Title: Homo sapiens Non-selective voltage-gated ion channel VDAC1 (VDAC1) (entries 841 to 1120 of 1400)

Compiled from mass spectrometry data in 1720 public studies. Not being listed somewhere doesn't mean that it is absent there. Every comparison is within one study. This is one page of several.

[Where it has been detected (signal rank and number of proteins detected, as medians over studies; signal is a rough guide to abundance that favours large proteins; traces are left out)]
tonsil | rank 630 of 3600 (2 studies, 330 to 920)
naive T cells | rank 770 of 5400 (1 study)
mural thrombus | rank 440 of 1700 (1 study)
alveoli | rank 400 of 1400 (1 study)
ocular surface | rank 440 of 1600 (1 study)
feces (microbial community with Homo sapiens) | rank 320 of 820 (3 studies, 120 to 520)
glioblastoma tumor | rank 620 of 3100 (1 study)
medulla oblongata | rank 600 of 2900 (1 study)
fibroblastic foci | rank 500 of 2000 (2 studies, 440 to 550)
striatum | rank 320 of 840 (1 study)
cartilage | rank 280 of 620 (1 study)
3D intestinal model (Homo sapiens with Entamoeba histolytica) | rank 400 of 1200 (1 study)
arterial media | rank 290 of 670 (1 study)
cerebellar white matter | rank 340 of 890 (1 study)
breast lobules | rank 350 of 900 (1 study)
3D intestinal model | rank 380 of 1100 (1 study)
spinal cord | rank 330 of 820 (1 study)
lens | rank 370 of 980 (1 study)
colon submucosa/wall | rank 650 of 3000 (1 study)
sputum | rank 560 of 2200 (2 studies, 510 to 600)
podocytes | rank 620 of 2700 (2 studies, 200 to 1000)
pleura | rank 920 of 5500 (1 study)
SQ20B cells | rank 700 of 3200 (1 study)
femoral artery | rank 750 of 3600 (1 study)
lung airway cells | rank 480 of 1500 (1 study)
seminal vesicle | rank 540 of 1800 (1 study)
mature scar | rank 480 of 1400 (1 study)
gastric tumor stroma | rank 510 of 1500 (1 study)
abdominal aorta | rank 320 of 600 (1 study)
subplate | rank 380 of 830 (1 study)
choroid plexus organoids | rank 1000 of 6300 (1 study)
Purkinje cells | rank 770 of 3400 (1 study)
intracranial artery | rank 280 of 420 (1 study)
blood neutrophils | rank 810 of 3500 (10 studies, middle half 770 to 1000)
urine | rank 630 of 2000 (7 studies, 250 to 1100)
nucleus pulposus | rank 410 of 830 (1 study)
intestine | rank 700 of 2400 (2 studies, 560 to 840)
thrombus | rank 640 of 1800 (2 studies, 230 to 1000)
feces | rank 380 of 610 (1 study)
medial ganglionic eminence | rank 420 of 760 (1 study)
skull | rank 1000 of 4200 (2 studies, 460 to 1500)
lateral ganglionic eminence | rank 440 of 770 (1 study)
blood | rank 920 of 3400 (1 study)
HEK293T cells (Homo sapiens with Human immunodeficiency virus 2) | rank 460 of 810 (1 study)
tear fluid and conjunctival cells | rank 530 of 1100 (1 study)
bone marrow-derived mesenchymal stromal cells | rank 420 of 650 (1 study)
inner annulus fibrosus | rank 510 of 970 (1 study)
B cells | rank 890 of 2900 (3 studies, 230 to 1700)
melanoma tumor | rank 870 of 2700 (1 study)
skin dermal-epidermal junction | rank 510 of 920 (1 study)
leukocytes | rank 500 of 880 (1 study)
dermis | rank 860 of 2500 (2 studies, 590 to 1100)
CHME3 cells | rank 1100 of 3800 (1 study)
dorsal subventricular zone | rank 480 of 770 (1 study)
skull bone marrow | rank 1200 of 4300 (1 study)
H9 embryonic stem cells | rank 1200 of 4600 (1 study)
menstrual blood-derived mesenchymal stem cells | rank 670 of 1300 (1 study)
cervical squamous cell carcinoma cells | rank 1600 of 6300 (1 study)
C-33 A cells | rank 740 of 1400 (1 study)
pelvis bone marrow | rank 1500 of 5500 (1 study)
uterine fluid | rank 1000 of 2400 (1 study)
semen | rank 890 of 1800 (1 study)
ileal surface epithelium | rank 700 of 1100 (1 study)
SiHa cells | rank 820 of 1400 (1 study)
glomeruli | rank 880 of 1600 (3 studies, 250 to 910)
tear fluid | rank 1200 of 2800 (4 studies, 470 to 1900)
monocyte-derived mature dendritic cells (Homo sapiens with Human alphaherpesvirus 1) | rank 1400 of 3900 (1 study)
monocyte-derived mature dendritic cells (Homo sapiens with Human alphaherpesvirus 2) | rank 1500 of 3900 (1 study)
surgical drain fluid | rank 1000 of 1700 (1 study)
trigeminal ganglion | rank 1200 of 2300 (1 study)
monocyte-derived mature dendritic cells | rank 1700 of 3900 (1 study)
mammary xenograft tumor (Homo sapiens with Mus musculus) | rank 2700 of 8100 (1 study)
dental plaque (microbial community with Homo sapiens) | rank 1500 of 2500 (1 study)
lymphoma cell lines | rank 3100 of 9100 (1 study)
mature monocyte-derived dendritic cells (Homo sapiens with human herpesvirus 1) | rank 2100 of 3800 (1 study)
spleen | rank 1900 of 3200 (1 study)
mature monocyte-derived dendritic cells (Homo sapiens with human herpesvirus 2) | rank 2100 of 3800 (1 study)
mature monocyte-derived dendritic cells | rank 2100 of 3800 (1 study)
municipal wastewater influent (microbial community with Homo sapiens) | rank 4600 of 9000 (1 study)

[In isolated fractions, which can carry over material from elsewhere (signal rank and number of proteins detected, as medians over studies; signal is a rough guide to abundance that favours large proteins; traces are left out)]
P493-6 cells, membranes | rank 1 of 2700 (1 study)
SHEP21N cells, membranes | rank 3 of 3200 (1 study)
Caco-2 cells, membranes | rank 6 of 2600 (1 study)
NALM-6 cells, SMA-resistant membranes | rank 3 of 580 (1 study)
lung adenocarcinoma cell lines, membranes | rank 6 of 2200 (1 study)
MCF-12F cells, mitochondria | rank 6 of 2100 (1 study)
K562 cells, mitochondria | rank 8 of 3100 (1 study)
U2OS cells, mitochondrial membranes | rank 9 of 3600 (1 study)
kidney tubulointerstitium, cellular fraction | rank 7 of 2000 (1 study)
U2OS cells, mitochondria-enriched membranes | rank 10 of 3900 (1 study)
SH-SY5Y cells, mitochondria | rank 9 of 3000 (1 study)
induced pluripotent stem cells, mitochondria-enriched membranes | rank 10 of 3300 (1 study)
K562 cells, mitochondria insoluble fraction | rank 9 of 2700 (1 study)
K562 cells, SMA-resistant membranes | rank 5 of 710 (1 study)
SK-N-AS cells, plasma membrane | rank 13 of 4400 (1 study)
SK-N-BE(2)-C cells, plasma membrane | rank 15 of 4900 (1 study)
neuroblastoma xenograft, plasma membrane | rank 14 of 4300 (1 study)
brain, sarkosyl-insoluble fraction | rank 11 of 2500 (1 study)
retina, RIPA buffer extract | rank 15 of 4600 (1 study)
glomerulus, cellular fraction | rank 13 of 2300 (1 study)
glioblastoma cells, mitochondria-associated membranes | rank 26 of 7500 (1 study)
MDA-MB-231 cells, mitochondria | rank 14 of 2100 (1 study)
PNT2 cells, membranes | rank 18 of 3000 (1 study)
HEK293 cells, mitochondria | rank 18 of 2900 (7 studies, 14 to 33)
HEK293T cells, mitochondria | rank 18 of 2800 (3 studies, 7 to 27)
umbilical vein endothelial cells, mitochondria | rank 19 of 2900 (1 study)
HEK293F cells, microsomes | rank 22 of 3500 (1 study)
Kelly cells, plasma membrane | rank 23 of 3400 (1 study)
U2OS cells, mitochondria | rank 19 of 2100 (1 study)
HL-60 cells, SMA-resistant membranes | rank 16 of 1400 (1 study)
Jurkat cells, SMA-resistant membranes | rank 17 of 1500 (1 study)
angular gyrus, sarkosyl-insoluble fraction | rank 39 of 7500 (1 study)
pancreatic cancer cell lines, nucleus | rank 24 of 2800 (1 study)
skin, amyloid fibril extract | rank 20 of 1900 (1 study)
IMR-90 cells, lysosomes | rank 17 of 1300 (1 study)
dermal fibroblasts, extracellular matrix | rank 18 of 1400 (1 study)
SH-SY5Y cells, extracellular neuromelanin-like granules | rank 21 of 1900 (1 study)
HEK293T cells, lysosomes | rank 26 of 2700 (1 study)
NCCIT cells, membranes | rank 30 of 3400 (1 study)
HAP1 cells, mitochondria | rank 28 of 2700 (1 study)
substantia nigra, synaptosomes | rank 18 of 1100 (1 study)
IMR-5 cells, plasma membrane | rank 41 of 4500 (1 study)
trophectoderm stem cells, nanovesicles | rank 28 of 2100 (1 study)
angular gyrus, Sarkosyl-soluble fraction | rank 40 of 4000 (1 study)
lung, insoluble fraction | rank 24 of 1400 (1 study)
HCT116 cells, mitochondria | rank 28 of 1900 (2 studies, 4 to 52)
fibroblasts, mitochondria-enriched membranes | rank 36 of 3100 (1 study)
K562 cells, lysosomes | rank 40 of 3700 (1 study)
A549 cells, nucleus | rank 27 of 1500 (1 study)
engineered vascular tissue, soluble extract | rank 64 of 8100 (1 study)
MDA-MB-231 cells, membranes | rank 49 of 4300 (1 study)
activated naive B cells, membranes | rank 13 of 290 (1 study)
T47D cells, mitochondria | rank 35 of 2100 (1 study)
KG-1a cells, SMA-resistant membranes | rank 40 of 2700 (1 study)
substantia nigra, neuromelanin granules | rank 33 of 1800 (1 study)
HEK293T cells, gel filtration complex fractions | rank 31 of 1500 (1 study)
NGP cells, plasma membrane | rank 59 of 5500 (1 study)
cerebral cortex, synaptoneurosomes | rank 59 of 5400 (1 study)
fibroblasts, mitochondria | rank 39 of 2300 (1 study)
16HBE14o- cells, microvesicles | rank 52 of 3800 (1 study)
LAPC-4 cells, extracellular vesicles | rank 66 of 5600 (1 study)
brain white matter, myelin | rank 60 of 4600 (1 study)
middle frontal gyrus, membranes | rank 37 of 1700 (1 study)
skeletal muscle, mitochondria-enriched fraction | rank 31 of 1100 (1 study)
MCF7 cells, membrane and organelle fraction | rank 40 of 1800 (1 study)
engineered vascular tissue, ECM-enriched extract (guanidine) | rank 84 of 7800 (1 study)
K562 cells, mitochondria soluble fraction | rank 45 of 2200 (1 study)
A549 cells, late endosomes (Homo sapiens with Influenza A virus) | rank 84 of 7200 (1 study)
MIA PaCa-2 cells, membranes | rank 48 of 2300 (1 study)
fibroblasts, organelles | rank 83 of 6700 (1 study)
HCT116 cells, membranes | rank 57 of 3100 (2 studies, 55 to 59)
SH-SY5Y cells, plasma membrane | rank 70 of 4600 (1 study)
fetal cortex cerebroids, soluble ECM fraction | rank 55 of 2800 (1 study)
retinal pigment epithelium, mitochondria-enriched fraction | rank 68 of 4100 (1 study)
fibroblasts, organelles (Homo sapiens with Murine respirovirus) | rank 90 of 6700 (1 study)
lung fibroblasts, extracellular matrix | rank 33 of 850 (1 study)
metastatic melanoma tissue, extracellular vesicles | rank 88 of 6000 (1 study)
substantia nigra pars compacta, neuromelanin granules | rank 40 of 1200 (1 study)
Jurkat cells, nucleus | rank 51 of 1900 (1 study)
cerebral cortex, insoluble fraction | rank 41 of 1200 (1 study)
BEAS-2B cells, cytoplasm | rank 74 of 3800 (1 study)
foreskin fibroblasts, nucleus | rank 82 of 4500 (1 study)
HEK293F cells, nucleus | rank 92 of 5100 (1 study)
kidney organoids, extracellular matrix | rank 78 of 3500 (1 study)
rhabdomyosarcoma cells, membranes | rank 89 of 4500 (1 study)
breast, extracellular matrix | rank 31 of 540 (1 study)
PC-3 cells, membranes | rank 93 of 4600 (1 study)
frontal cortex, extracellular matrix | rank 43 of 900 (1 study)
melanoma cells, 80S monosomes | rank 23 of 250 (1 study)
HPDE6-C7 cells, cell-derived extracellular matrix | rank 35 of 570 (1 study)
iPSC-derived cardiac fibroblast matrix, decellularized extracellular matrix | rank 110 of 5700 (1 study)
gastric mucus, mucus | rank 47 of 970 (1 study)
apoptotic bodies, extracellular vesicles | rank 73 of 2200 (1 study)
SK-BR-3 cells, membranes | rank 77 of 2500 (1 study)
kidney organoids, cellular fraction | rank 110 of 4100 (1 study)
HEK293T cells, mitoribosomes | rank 42 of 580 (1 study)
MOLM-13 cells, mitochondria | rank 81 of 2100 (1 study)
umbilical vein endothelial cells, mitochondria (Homo sapiens with Acinetobacter baumannii) | rank 90 of 2600 (1 study)
pancreatic cancer cell lines, cell surface | rank 110 of 3600 (1 study)
Caco-2 cells, culture medium | rank 83 of 2000 (1 study)
myoblasts, membranes | rank 100 of 3000 (1 study)
NLF cells, plasma membrane | rank 130 of 4300 (1 study)
white matter, extracellular vesicles | rank 110 of 3500 (1 study)
IMR-90 cells, insoluble fraction | rank 160 of 7300 (1 study)
liver, microsomes | rank 120 of 3800 (1 study)
vascular smooth muscle cells, extracellular matrix | rank 42 of 480 (1 study)
HEK293 cells, exported nanoparticle-condensate complexes | rank 100 of 2500 (1 study)
KE-37 cells, centrosomes | rank 110 of 3000 (1 study)
HEK293 cells, soluble fraction | rank 140 of 4300 (1 study)
cerebral cortex, sarkosyl-insoluble fraction | rank 91 of 1800 (1 study)
CD138+ myeloma plasma cells, cell surface | rank 39 of 330 (1 study)
cerebral cortex, microvessels | rank 170 of 6100 (1 study)
adipocytes, mitochondria | rank 97 of 2000 (1 study)
MCF7 cells, nucleus | rank 68 of 980 (1 study)
fibroblasts, nucleus (Homo sapiens with Murine respirovirus) | rank 180 of 6600 (1 study)
MDA-MB-231 cells, cell surface | rank 46 of 450 (1 study)
HEK293 cells, chromatin | rank 150 of 4500 (1 study)
DOK cells, migrasomes | rank 110 of 2300 (1 study)
HEK293 cells, polysome fractions 9-10 | rank 120 of 2900 (1 study)
fibroblasts, nucleus | rank 190 of 6600 (1 study)
16HBE14o- cells, microvesicles (Homo sapiens with Mycobacteroides abscessus) | rank 160 of 4500 (1 study)
C-33 A cells, cytoplasm | rank 110 of 2300 (1 study)
HCT116 cells, nucleus | rank 130 of 3100 (4 studies, 57 to 400)
vascular smooth muscle cells, extracellular vesicles | rank 150 of 3900 (1 study)
brain microvessels, microvessels | rank 98 of 1600 (1 study)
melanoma cells, 40S ribosomal subunits | rank 52 of 460 (1 study)
MM.1S cells, cell surface | rank 130 of 2900 (1 study)
PC-3 cells, extracellular vesicles | rank 150 of 3600 (1 study)
kidney tubulointerstitium, extracellular matrix-enriched fraction | rank 100 of 1500 (1 study)
fetal cortex cerebroids, insoluble extracellular matrix fraction | rank 130 of 2500 (1 study)
A549 cells, early endosomes (Homo sapiens with Influenza A virus) | rank 230 of 7400 (1 study)
spinal cord, insoluble fraction | rank 71 of 690 (1 study)
hippocampus, RIPA buffer extract | rank 180 of 4200 (1 study)
liver, low-speed pellet | rank 170 of 3600 (1 study)
omentum, extracellular matrix | rank 76 of 730 (1 study)
BLaER1 cells, chromatin | rank 200 of 4800 (1 study)
U2OS cells, microtubule-enriched residue | rank 150 of 2800 (1 study)
endothelial cells, insoluble aggregate fraction | rank 27 of 90 (1 study)
bronchial epithelial cells, mucus | rank 180 of 4000 (1 study)
hippocampus, extracellular matrix | rank 65 of 500 (1 study)
MRC-5 cells, membranes | rank 130 of 1800 (2 studies, 59 to 190)
HEK293T cells, FUS droplets | rank 140 of 2400 (1 study)
spinal cord, synaptoneurosomes | rank 220 of 5500 (1 study)
glomerulus, extracellular matrix-enriched fraction | rank 100 of 1100 (1 study)
BJ fibroblasts, protein aggregates | rank 120 of 1500 (1 study)
BEAS-2B cells, nucleus | rank 190 of 3600 (1 study)
THP-1 macrophages, culture medium | rank 86 of 700 (2 studies, 41 to 130)
NB-EBC1 cells, plasma membrane | rank 230 of 5000 (1 study)
THP-1 macrophages, lipid droplets | rank 130 of 1600 (1 study)
appendix, lysosome-enriched fraction | rank 160 of 2100 (1 study)
blood plasma, extracellular vesicles | rank 170 of 2500 (3 studies, 170 to 430)
HIPEC cells, extracellular vesicles | rank 160 of 2200 (1 study)
retina, lysis buffer extract | rank 230 of 4400 (1 study)
brain tumor, extracellular matrix | rank 65 of 340 (1 study)
trophectoderm stem cells, cell surface | rank 110 of 1000 (1 study)
NCI-H358 tumoroids, extracellular matrix extract | rank 180 of 2500 (1 study)
KBM-7 cells, chromatin | rank 200 of 3200 (1 study)
HD-MB03 cells, nucleus | rank 170 of 2200 (1 study)
virions (Human betaherpesvirus 5 with Homo sapiens) | rank 170 of 2300 (2 studies, 140 to 200)
foreskin fibroblasts, cytoplasm | rank 280 of 5900 (1 study)
RPE1 cells, chromatin | rank 250 of 4600 (1 study)
placenta, extracellular matrix | rank 130 of 1100 (1 study)
H1299 cells, nuclear inclusions | rank 220 of 3300 (1 study)
ARPE-19 cells, late endosomes | rank 190 of 2400 (1 study)
HL-60 cells, nucleus | rank 160 of 1600 (2 studies, 66 to 250)
K562 cells, NP-40-soluble fraction | rank 290 of 5400 (1 study)
brain microvascular endothelial cells, extracellular vesicles | rank 220 of 2900 (1 study)
adipocytes, extracellular vesicles | rank 120 of 920 (1 study)
HCT116 cells, cytoplasm | rank 210 of 2700 (1 study)
Ewing sarcoma xenograft tumors, plasma membrane (Homo sapiens with Mus musculus) | rank 180 of 1800 (1 study)
K562 cells, lysosomal insoluble fraction | rank 250 of 3600 (1 study)
HAP1 cells, nucleus | rank 210 of 2400 (1 study)
HT-1197 cells, amyloid fraction | rank 160 of 1500 (1 study)
liver, RIPA-soluble fraction | rank 200 of 2200 (1 study)
podocytes, integrin adhesion complexes | rank 72 of 280 (1 study)
activated naive B cells, organelles | rank 96 of 470 (1 study)
trophectoderm stem cells, extracellular vesicles | rank 210 of 2300 (1 study)
mammary epithelial cells, ribosomes | rank 130 of 880 (1 study)
Huh7 cells, polysomes | rank 140 of 990 (1 study)
parietal cortex, extracellular matrix | rank 110 of 590 (1 study)
prefrontal cortex, extracellular matrix | rank 86 of 350 (1 study)
frontal cortex, sarkosyl-insoluble fraction | rank 220 of 2100 (1 study)
skin, soluble ECM extract | rank 120 of 700 (1 study)
virions (Zaire ebolavirus with Homo sapiens) | rank 270 of 3300 (1 study)
HEK293T cells, REEP5-positive ER membrane vesicles | rank 280 of 3700 (1 study)
myeloma cell lines, cell surface | rank 140 of 850 (1 study)
urine, extracellular vesicles | rank 200 of 1700 (5 studies, 57 to 420)
MDS-L cells, nucleus | rank 240 of 2400 (1 study)
lung scaffold, decellularized extracellular matrix | rank 110 of 480 (1 study)
subventricular zone, extracellular matrix | rank 130 of 700 (1 study)
HUVEC, extracellular matrix deposit | rank 200 of 1700 (1 study)
lung, soluble fraction | rank 240 of 2300 (1 study)
NBL-S cells, plasma membrane | rank 350 of 4800 (1 study)
AMO-1 cells, cell surface | rank 270 of 2600 (3 studies, 140 to 620)
RPMI 8226 cells, cell surface | rank 280 of 2900 (2 studies, 260 to 310)
U2OS cells, nucleus | rank 260 of 2300 (2 studies, 30 to 480)
cingulate gyrus, sarkosyl-insoluble fraction | rank 180 of 1100 (1 study)
Huh7 cells, cytoplasm | rank 410 of 5700 (1 study)
iPSC-derived cortical neurons, insoluble fraction | rank 310 of 3200 (1 study)
H69AR cells, membranes | rank 160 of 830 (1 study)
J82 cells, extracellular matrix | rank 110 of 430 (1 study)